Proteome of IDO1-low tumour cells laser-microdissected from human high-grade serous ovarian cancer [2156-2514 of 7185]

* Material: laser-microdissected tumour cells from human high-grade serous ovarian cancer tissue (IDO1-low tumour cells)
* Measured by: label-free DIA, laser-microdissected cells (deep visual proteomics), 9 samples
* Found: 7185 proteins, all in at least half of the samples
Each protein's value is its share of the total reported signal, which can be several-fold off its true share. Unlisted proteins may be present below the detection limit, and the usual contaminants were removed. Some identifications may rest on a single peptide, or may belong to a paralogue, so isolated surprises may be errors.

| gene name | name | amount (ppm) |
| --- | --- | --- |
| RAB3D | Ras-related protein Rab-3D | 74 |
| LZTFL1 | Leucine zipper transcription factor-like protein 1 | 74 |
| ETHE1 | Persulfide dioxygenase ETHE1, mitochondrial | 74 |
| MRPL2 | Large ribosomal subunit protein uL2m | 74 |
| VPS13C | Intermembrane lipid transfer protein VPS13C | 74 |
| MMAB | Corrinoid adenosyltransferase MMAB | 74 |
| ATP5ME | ATP synthase F(0) complex subunit e, mitochondrial | 74 |
| CHLSN | Protein cholesin | 74 |
| ARPIN | Arpin | 74 |
| RDH11 | Retinol dehydrogenase 11 | 74 |
| ACSL3 | Fatty acid CoA ligase Acsl3 | 74 |
| CEBPZ | CCAAT/enhancer-binding protein zeta | 74 |
| CPSF2 | Cleavage and polyadenylation specificity factor subunit 2 | 74 |
| EIF2A | Eukaryotic translation initiation factor 2A | 74 |
| EDC4 | Enhancer of mRNA-decapping protein 4 | 74 |
| LUM | Lumican | 74 |
| ACAD10 | Acyl-CoA dehydrogenase family member 10 | 74 |
| CLTB | Clathrin light chain B | 74 |
| CDIPT | CDP-diacylglycerol--inositol 3-phosphatidyltransferase | 74 |
| SLC4A1AP | Kanadaptin | 74 |
| AASDHPPT | L-aminoadipate-semialdehyde dehydrogenase-phosphopantetheinyl transferase | 74 |
| APOL2 | Apolipoprotein L2 | 74 |
| ADK | Adenosine kinase | 74 |
| CSNK2A2 | Casein kinase II subunit alpha' | 74 |
| MRPL23 | Large ribosomal subunit protein uL23m | 74 |
| USP28 | Ubiquitin carboxyl-terminal hydrolase 28 | 74 |
| PTPN6 | Tyrosine-protein phosphatase non-receptor type 6 | 74 |
| LTF | Lactotransferrin | 74 |
| SRBD1 | S1 RNA-binding domain-containing protein 1 | 74 |
| NLN | Neurolysin, mitochondrial | 74 |
| POLR1B | DNA-directed RNA polymerase I subunit RPA2 | 74 |
| HDGFL3 | Hepatoma-derived growth factor-related protein 3 | 74 |
| MRPL19 | Large ribosomal subunit protein bL19m | 73 |
| EPC1 | Enhancer of polycomb homolog 1 | 73 |
| THSD4 | Thrombospondin type-1 domain-containing protein 4 | 73 |
| DHCR7 | 7-dehydrocholesterol reductase | 73 |
| PKN2 | Serine/threonine-protein kinase N2 | 73 |
| CDK5RAP3 | CDK5 regulatory subunit-associated protein 3 | 73 |
| ARFGAP1 | ADP-ribosylation factor GTPase-activating protein 1 | 73 |
| NIP7 | 60S ribosome subunit biogenesis protein NIP7 homolog | 73 |
| PRPF38A | Pre-mRNA-splicing factor 38A | 73 |
| PPT1 | Palmitoyl-protein thioesterase 1 | 73 |
| RPS6KA3 | Ribosomal protein S6 kinase alpha-3 | 73 |
| S100P | Protein S100-P | 72 |
| BPGM | Bisphosphoglycerate mutase | 72 |
| BCL7C | B-cell CLL/lymphoma 7 protein family member C | 72 |
| TBCD | Tubulin-specific chaperone D | 72 |
| HBD | Hemoglobin subunit delta | 72 |
| PBX1 | Pre-B-cell leukemia transcription factor 1 | 72 |
| PDIA5 | Protein disulfide-isomerase A5 | 72 |
| MAP2K2 | Dual specificity mitogen-activated protein kinase kinase 2 | 72 |
| XRCC1 | DNA repair protein XRCC1 | 72 |
| SRC | Proto-oncogene tyrosine-protein kinase Src | 72 |
| PPAT | Amidophosphoribosyltransferase | 72 |
| SYMPK | Symplekin | 72 |
| NT5C | 5'(3')-deoxyribonucleotidase, cytosolic type | 72 |
| NOL7 | U3 small nucleolar RNA-associated protein NOL7 | 72 |
| EPHX2 | Bifunctional epoxide hydrolase 2 | 72 |
| L1RE1 | LINE-1 retrotransposable element ORF1 protein | 72 |
| PPP4C | Serine/threonine-protein phosphatase 4 catalytic subunit | 72 |
| TXLNA | Alpha-taxilin | 72 |
| NLRP2 | NACHT, LRR and PYD domains-containing protein 2 | 72 |
| CLASP1 | CLIP-associating protein 1 | 72 |
| CHID1 | Chitinase domain-containing protein 1 | 72 |
| VWA5A | von Willebrand factor A domain-containing protein 5A | 72 |
| LRG1 | Leucine-rich alpha-2-glycoprotein | 72 |
| SLC4A2 | Anion exchange protein 2 | 72 |
| NME3 | Nucleoside diphosphate kinase 3 | 72 |
| C4A | Complement C4-A | 72 |
| ZMYM2 | Zinc finger MYM-type protein 2 | 72 |
| PHF10 | PHD finger protein 10 | 72 |
| MYO1C | Unconventional myosin-Ic | 71 |
| UBE2R2 | Ubiquitin-conjugating enzyme E2 R2 | 71 |
| OGFR | Opioid growth factor receptor | 71 |
| AP1M2 | AP-1 complex subunit mu-2 | 71 |
| DAP | Death-associated protein 1 | 71 |
| STAG1 | Cohesin subunit SA-1 | 71 |
| GCLM | Glutamate--cysteine ligase regulatory subunit | 71 |
| AURKB | Aurora kinase B | 71 |
| MACROD1 | ADP-ribose glycohydrolase MACROD1 | 71 |
| HMGA2 | High mobility group protein HMGI-C | 71 |
| POTEB/POTEB3/POTEF/… | POTE ankyrin domain family member B | 71 |
| ATP6V0A1 | V-type proton ATPase 116 kDa subunit a 1 | 71 |
| CRYAB | Alpha-crystallin B chain | 71 |
| CLNS1A | Methylosome subunit pICln | 71 |
| AIDA | Axin interactor, dorsalization-associated protein | 71 |
| BDH1 | D-beta-hydroxybutyrate dehydrogenase, mitochondrial | 71 |
| PGM2L1 | Glucose 1,6-bisphosphate synthase | 71 |
| WIPF2 | WAS/WASL-interacting protein family member 2 | 71 |
| TRIM24 | Transcription intermediary factor 1-alpha | 71 |
| NQO1 | NAD(P)H dehydrogenase [quinone] 1 | 71 |
| ISOC2 | Isochorismatase domain-containing protein 2 | 71 |
| ARL2 | ADP-ribosylation factor-like protein 2 | 71 |
| POU2F1 | POU domain, class 2, transcription factor 1 | 71 |
| SEPTIN8 | Septin-8 | 71 |
| PWP1 | Periodic tryptophan protein 1 homolog | 71 |
| KDM3B | Lysine-specific demethylase 3B | 71 |
| TPMT | Thiopurine S-methyltransferase | 71 |
| ACAP2 | Arf-GAP with coiled-coil, ANK repeat and PH domain-containing protein 2 | 71 |
| APOE | Apolipoprotein E | 71 |
| FILIP1 | Filamin-A-interacting protein 1 | 70 |
| RAB8A | Ras-related protein Rab-8A | 70 |
| WIPI2 | WD repeat domain phosphoinositide-interacting protein 2 | 70 |
| UTRN | Utrophin | 70 |
| BDH2 | Dehydrogenase/reductase SDR family member 6 | 70 |
| GNA11 | Guanine nucleotide-binding protein subunit alpha-11 | 70 |
| S100A14 | Protein S100-A14 | 70 |
| WDR3 | WD repeat-containing protein 3 | 70 |
| TRA2B | Transformer-2 protein homolog beta | 70 |
| WDR75 | WD repeat-containing protein 75 | 70 |
| NFIA | Nuclear factor 1 A-type | 70 |
| MRPL37 | Large ribosomal subunit protein mL37 | 70 |
| ENSA | Alpha-endosulfine | 70 |
| SMPDL3B | Acid sphingomyelinase-like phosphodiesterase 3b | 70 |
| CWF19L1 | CWF19-like protein 1 | 70 |
| MTX1 | Metaxin-1 | 70 |
| RBM47 | RNA-binding protein 47 | 70 |
| PTK2 | Focal adhesion kinase 1 | 70 |
| GTF3C4 | General transcription factor 3C polypeptide 4 | 70 |
| PDP1 | [Pyruvate dehydrogenase [acetyl-transferring]]-phosphatase 1, mitochondrial | 70 |
| MRPL47 | Large ribosomal subunit protein uL29m | 70 |
| TCEAL4 | Transcription elongation factor A protein-like 4 | 70 |
| PRRC1 | Protein PRRC1 | 70 |
| ARFGAP2 | ADP-ribosylation factor GTPase-activating protein 2 | 70 |
| BUD13 | BUD13 homolog | 70 |
| CASP3 | Caspase-3 | 70 |
| IMP4 | U3 small nucleolar ribonucleoprotein protein IMP4 | 70 |
| SAP30BP | SAP30-binding protein | 70 |
| PTBP3 | Polypyrimidine tract-binding protein 3 | 70 |
| TFIP11 | Tuftelin-interacting protein 11 | 70 |
| MRPS5 | Small ribosomal subunit protein uS5m | 70 |
| LCMT1 | Leucine carboxyl methyltransferase 1 | 70 |
| FAM136A | Protein FAM136A | 69 |
| UBL4A | Ubiquitin-like protein 4A | 69 |
| MCU | Calcium uniporter protein, mitochondrial | 69 |
| BAIAP2 | BAR/IMD domain-containing adapter protein 2 | 69 |
| GID8 | Glucose-induced degradation protein 8 homolog | 69 |
| RAE1 | mRNA export factor RAE1 | 69 |
| GRIPAP1 | GRIP1-associated protein 1 | 69 |
| NDUFA2 | NADH dehydrogenase [ubiquinone] 1 alpha subcomplex subunit 2 | 69 |
| NDUFAF3 | NADH dehydrogenase [ubiquinone] 1 alpha subcomplex assembly factor 3 | 69 |
| ARID1A | AT-rich interactive domain-containing protein 1A | 69 |
| CC2D1A | Coiled-coil and C2 domain-containing protein 1A | 69 |
| KRI1 | Protein KRI1 homolog | 69 |
| AGK | Acylglycerol kinase, mitochondrial | 69 |
| NOC4L | Nucleolar complex protein 4 homolog | 69 |
| SKIC3 | Superkiller complex protein 3 | 69 |
| PDXP | Chronophin | 69 |
| SPG21 | Maspardin | 69 |
| CNTRL | Centriolin | 69 |
| NEU1 | Sialidase-1 | 69 |
| CDH2 | Cadherin-2 | 69 |
| ERG28 | Ergosterol biosynthetic protein 28 homolog | 69 |
| TMX4 | Thioredoxin-related transmembrane protein 4 | 69 |
| DPP7 | Dipeptidyl peptidase 2 | 69 |
| HEXIM1 | Protein HEXIM1 | 69 |
| PDLIM7 | PDZ and LIM domain protein 7 | 69 |
| IDH3B | Isocitrate dehydrogenase [NAD] subunit beta, mitochondrial | 69 |
| HPS6 | BLOC-2 complex member HPS6 | 69 |
| USP19 | Ubiquitin carboxyl-terminal hydrolase 19 | 69 |
| PMS1 | PMS1 protein homolog 1 | 69 |
| SRCIN1 | SRC kinase signaling inhibitor 1 | 69 |
| PHYKPL | 5-phosphohydroxy-L-lysine phospho-lyase | 69 |
| PRP4K | Serine/threonine-protein kinase PRP4 homolog | 69 |
| PRKRA | Interferon-inducible double-stranded RNA-dependent protein kinase activator A | 69 |
| TEX264 | Testis-expressed protein 264 | 69 |
| NOP14 | Nucleolar protein 14 | 69 |
| ASPSCR1 | Tether containing UBX domain for GLUT4 | 69 |
| VRK1 | Serine/threonine-protein kinase VRK1 | 68 |
| CCDC12 | Coiled-coil domain-containing protein 12 | 68 |
| ALDH1A1 | Aldehyde dehydrogenase 1A1 | 68 |
| PDS5A | Sister chromatid cohesion protein PDS5 homolog A | 68 |
| FXYD1 | Phospholemman | 68 |
| COX7A2L | Cytochrome c oxidase subunit 7A2-like, mitochondrial | 68 |
| MDN1 | Midasin | 68 |
| ARHGEF7 | Rho guanine nucleotide exchange factor 7 | 68 |
| RPL7L1 | Ribosomal protein uL30-like | 68 |
| SRPRB | Signal recognition particle receptor subunit beta | 68 |
| DENND2D | DENN domain-containing protein 2D | 68 |
| AAMDC | Mth938 domain-containing protein | 68 |
| KCTD1 | BTB/POZ domain-containing protein KCTD1 | 68 |
| RPIA | Ribose-5-phosphate isomerase | 68 |
| KPNA1 | Importin subunit alpha-5 | 68 |
| CZIB | CXXC motif containing zinc binding protein | 68 |
| COL3A1 | Collagen alpha-1(III) chain | 68 |
| DNAJC11 | DnaJ homolog subfamily C member 11 | 68 |
| EIF2B3 | Translation initiation factor eIF2B subunit gamma | 68 |
| DNASE2 | Deoxyribonuclease-2-alpha | 68 |
| EXOC4 | Exocyst complex component 4 | 68 |
| CSNK1A1 | Casein kinase I isoform alpha | 68 |
| RAB5A | Ras-related protein Rab-5A | 68 |
| GM2A | Ganglioside GM2 activator | 68 |
| KLC1 | Kinesin light chain 1 | 68 |
| SPCS2 | Signal peptidase complex subunit 2 | 68 |
| BCL9 | B-cell CLL/lymphoma 9 protein | 67 |
| COPG2 | Coatomer subunit gamma-2 | 67 |
| CRNKL1 | Crooked neck-like protein 1 | 67 |
| IGLL5 | Immunoglobulin lambda-like polypeptide 5 | 67 |
| UBXN4 | UBX domain-containing protein 4 | 67 |
| CFAP20 | Cilia- and flagella-associated protein 20 | 67 |
| P3H3 | Prolyl 3-hydroxylase 3 | 67 |
| BCCIP | BRCA2 and CDKN1A-interacting protein | 67 |
| PDHX | Pyruvate dehydrogenase protein X component, mitochondrial | 67 |
| UBXN6 | UBX domain-containing protein 6 | 67 |
| C2orf49 | Ashwin | 67 |
| GMPR2 | GMP reductase 2 | 67 |
| HDAC3 | Histone deacetylase 3 | 67 |
| IGKC | Immunoglobulin kappa constant | 67 |
| COPS7A | COP9 signalosome complex subunit 7a | 67 |
| NOL6 | Nucleolar protein 6 | 67 |
| GPX4 | Phospholipid hydroperoxide glutathione peroxidase GPX4 | 67 |
| EXOSC10 | Exosome complex component 10 | 67 |
| CPT2 | Carnitine O-palmitoyltransferase 2, mitochondrial | 67 |
| TMUB1 | Transmembrane and ubiquitin-like domain-containing protein 1 | 67 |
| NPLOC4 | Nuclear protein localization protein 4 homolog | 67 |
| PURB | Transcriptional regulator protein Pur-beta | 67 |
| SCGB1D2 | Secretoglobin family 1D member 2 | 67 |
| COQ9 | Ubiquinone biosynthesis protein COQ9, mitochondrial | 67 |
| FLYWCH2 | FLYWCH family member 2 | 67 |
| UTP4 | U3 small nucleolar RNA-associated protein 4 homolog | 67 |
| TSG101 | Tumor susceptibility gene 101 protein | 67 |
| LACTB2 | Endoribonuclease LACTB2 | 67 |
| AGPS | Alkyldihydroxyacetonephosphate synthase, peroxisomal | 66 |
| COL6A5 | Collagen alpha-5(VI) chain | 66 |
| MYO1D | Unconventional myosin-Id | 66 |
| NUP62 | Nuclear pore glycoprotein p62 | 66 |
| FLNC | Filamin-C | 66 |
| TOGARAM2 | TOG array regulator of axonemal microtubules protein 2 | 66 |
| SHTN1 | Shootin-1 | 66 |
| CBS | Cystathionine beta-synthase | 66 |
| SH3PXD2B | SH3 and PX domain-containing protein 2B | 66 |
| RBM26 | RNA-binding protein 26 | 66 |
| RSU1 | Ras suppressor protein 1 | 66 |
| EXOSC2 | Exosome complex component RRP4 | 66 |
| EIF4G3 | Eukaryotic translation initiation factor 4 gamma 3 | 66 |
| YKT6 | Synaptobrevin homolog YKT6 | 66 |
| POLD1 | DNA polymerase delta catalytic subunit | 66 |
| TLE1 | Transducin-like enhancer protein 1 | 66 |
| CDV3 | Protein CDV3 homolog | 66 |
| ZFP91 | E3 ubiquitin-protein ligase ZFP91 | 66 |
| RPE | Ribulose-phosphate 3-epimerase | 66 |
| TPRKB | EKC/KEOPS complex subunit TPRKB | 66 |
| ZCCHC8 | Zinc finger CCHC domain-containing protein 8 | 66 |
| CPA4 | Carboxypeptidase A4 | 66 |
| DCAF13 | DDB1- and CUL4-associated factor 13 | 66 |
| INTS3 | Integrator complex subunit 3 | 66 |
| MECR | Enoyl-[acyl-carrier-protein] reductase, mitochondrial | 65 |
| KNG1 | Kininogen-1 | 65 |
| TRNT1 | CCA tRNA nucleotidyltransferase 1, mitochondrial | 65 |
| POLDIP3 | Polymerase delta-interacting protein 3 | 65 |
| PHF23 | PHD finger protein 23 | 65 |
| INTS13 | Integrator complex subunit 13 | 65 |
| PTGR1 | Prostaglandin reductase 1 | 65 |
| SCAF8 | SR-related and CTD-associated factor 8 | 65 |
| TPD52L1 | Tumor protein D53 | 65 |
| CRK | Adapter molecule crk | 65 |
| ARHGAP17 | Rho GTPase-activating protein 17 | 65 |
| UBE3A | Ubiquitin-protein ligase E3A | 65 |
| NXF1 | Nuclear RNA export factor 1 | 65 |
| AVPI1 | Arginine vasopressin-induced protein 1 | 65 |
| NIFK | MKI67 FHA domain-interacting nucleolar phosphoprotein | 65 |
| MRPS10 | Small ribosomal subunit protein uS10m | 65 |
| ATL3 | Atlastin-3 | 65 |
| SLC3A2 | Amino acid transporter heavy chain SLC3A2 | 65 |
| ATXN3 | Ataxin-3 | 65 |
| PBK | Lymphokine-activated killer T-cell-originated protein kinase | 65 |
| FARP1 | FERM, ARHGEF and pleckstrin domain-containing protein 1 | 65 |
| MAP7 | Ensconsin | 65 |
| CLP1 | Polyribonucleotide 5'-hydroxyl-kinase Clp1 | 65 |
| STRN | Striatin | 65 |
| PARVA | Alpha-parvin | 65 |
| NOL10 | Nucleolar protein 10 | 65 |
| NIPSNAP3A | Protein NipSnap homolog 3A | 65 |
| EMC6 | ER membrane protein complex subunit 6 | 65 |
| DNAJC10 | DnaJ homolog subfamily C member 10 | 65 |
| TRMT6 | tRNA (adenine(58)-N(1))-methyltransferase non-catalytic subunit TRM6 | 65 |
| RHOT1 | Mitochondrial Rho GTPase 1 | 65 |
| MRPS7 | Small ribosomal subunit protein uS7m | 65 |
| OCLN | Occludin | 65 |
| PTDSS1 | Phosphatidylserine synthase 1 | 64 |
| JPT1 | Jupiter microtubule associated homolog 1 | 64 |
| SRP72 | Signal recognition particle subunit SRP72 | 64 |
| PHF14 | PHD finger protein 14 | 64 |
| ATP1B1 | Sodium/potassium-transporting ATPase subunit beta-1 | 64 |
| LLGL2 | LLGL scribble cell polarity complex component 2 | 64 |
| PBX2 | Pre-B-cell leukemia transcription factor 2 | 64 |
| THOC1 | THO complex subunit 1 | 64 |
| ATM | Serine-protein kinase ATM | 64 |
| CREBBP | CREB-binding protein | 64 |
| MRPL11 | Large ribosomal subunit protein uL11m | 64 |
| IRGQ | Immunity-related GTPase family Q protein | 64 |
| NOP10 | H/ACA ribonucleoprotein complex subunit 3 | 64 |
| AGR3 | Anterior gradient protein 3 | 64 |
| HTATSF1 | 17S U2 SnRNP complex component HTATSF1 | 64 |
| PAXX | Protein PAXX | 64 |
| WDR74 | WD repeat-containing protein 74 | 64 |
| HRG | Histidine-rich glycoprotein | 64 |
| PON2 | Serum paraoxonase/arylesterase 2 | 64 |
| ERAP2 | Endoplasmic reticulum aminopeptidase 2 | 64 |
| CHD8 | Chromodomain-helicase-DNA-binding protein 8 | 64 |
| TRMT1 | tRNA (guanine(26)-N(2))-dimethyltransferase | 64 |
| ILK | Scaffold protein ILK | 64 |
| RBM28 | RNA-binding protein 28 | 64 |
| RAB13 | Ras-related protein Rab-13 | 64 |
| GHITM | Growth hormone-inducible transmembrane protein | 64 |
| LDB1 | LIM domain-binding protein 1 | 63 |
| PTPRA | Receptor-type tyrosine-protein phosphatase alpha | 63 |
| MRPL45 | Large ribosomal subunit protein mL45 | 63 |
| EIF4EBP1 | Eukaryotic translation initiation factor 4E-binding protein 1 | 63 |
| SORL1 | Sortilin-related receptor | 63 |
| CSRP2 | Cysteine and glycine-rich protein 2 | 63 |
| ACOX1 | Peroxisomal acyl-coenzyme A oxidase 1 | 63 |
| NMNAT1 | Nicotinamide/nicotinic acid mononucleotide adenylyltransferase 1 | 63 |
| ZNF687 | Zinc finger protein 687 | 63 |
| NFIX | Nuclear factor 1 X-type | 63 |
| RPF1 | Ribosome production factor 1 | 63 |
| RPP38 | Ribonuclease P protein subunit p38 | 63 |
| MORC2 | ATPase MORC2 | 63 |
| TMX3 | Protein disulfide-isomerase TMX3 | 63 |
| MRPL44 | Large ribosomal subunit protein mL44 | 63 |
| ARAP1 | Arf-GAP with Rho-GAP domain, ANK repeat and PH domain-containing protein 1 | 63 |
| CDKN2A | Cyclin-dependent kinase inhibitor 2A | 63 |
| STUB1 | E3 ubiquitin-protein ligase CHIP | 63 |
| UTP18 | U3 small nucleolar RNA-associated protein 18 homolog | 63 |
| RTF1 | RNA polymerase-associated protein RTF1 homolog | 63 |
| ECPAS | Proteasome adapter and scaffold protein ECM29 | 63 |
| MAD2L1 | Mitotic spindle assembly checkpoint protein MAD2A | 63 |
| NEK9 | Serine/threonine-protein kinase Nek9 | 63 |
| TOR3A | Torsin-3A | 63 |
| UTP14A | U3 small nucleolar RNA-associated protein 14 homolog A | 62 |
| ATXN10 | Ataxin-10 | 62 |
| POLR3F | DNA-directed RNA polymerase III subunit RPC6 | 62 |
| EPN1 | Epsin-1 | 62 |
| KIFC1 | Kinesin-like protein KIFC1 | 62 |
| ZMYM4 | Zinc finger MYM-type protein 4 | 62 |
| ACOT8 | Acyl-coenzyme A thioesterase 8 | 62 |
| LSM14B | Protein LSM14 homolog B | 62 |
| RNF2 | E3 ubiquitin-protein ligase RING2 | 62 |
| USP9X | Ubiquitin carboxyl-terminal hydrolase 9X | 62 |
| EIF1B/EIF1 | Eukaryotic translation initiation factor 1b | 62 |
| ACSF2 | Medium-chain acyl-CoA ligase ACSF2, mitochondrial | 62 |
| AHDC1 | Transcription factor Gibbin | 62 |
| S100A2 | Protein S100-A2 | 62 |
| POFUT1 | GDP-fucose protein O-fucosyltransferase 1 | 62 |
| PBDC1 | Protein PBDC1 | 62 |
| ATP6V1C1 | V-type proton ATPase subunit C 1 | 62 |
| SH3GLB1 | Endophilin-B1 | 62 |
| TMED3 | Transmembrane emp24 domain-containing protein 3 | 62 |
| TMED2 | Transmembrane emp24 domain-containing protein 2 | 62 |
| DHRS9 | Dehydrogenase/reductase SDR family member 9 | 62 |
| SCAMP3 | Secretory carrier-associated membrane protein 3 | 62 |
| DDX51 | ATP-dependent RNA helicase DDX51 | 62 |
| MTX2 | Metaxin-2 | 62 |
| EMC1 | ER membrane protein complex subunit 1 | 62 |
| ADI1 | Acireductone dioxygenase | 62 |
| RNF20 | E3 ubiquitin-protein ligase BRE1A | 62 |
| GABPA | GA-binding protein alpha chain | 62 |
| FGG | Fibrinogen gamma chain | 62 |
| PSMD10 | 26S proteasome non-ATPase regulatory subunit 10 | 62 |